## Methanococcus maripaludis MMP0327 (AMP phosphorylase)

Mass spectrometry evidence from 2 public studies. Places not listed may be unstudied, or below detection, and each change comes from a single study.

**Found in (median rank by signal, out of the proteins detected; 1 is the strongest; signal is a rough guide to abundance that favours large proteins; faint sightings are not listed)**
- cultured cells [rank 480 of 1200 (2 studies, 460 to 490)]
- cultured cells (Methanococcus maripaludis with Desulfovibrio vulgaris) [rank 1300 of 3000 (1 study)]

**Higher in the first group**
- HR2 coculture sample 1000 vs ancestral coculture — syntrophic coculture of Methanococcus maripaludis and Desulfovibrio vulgaris — 2.3-fold (n=5)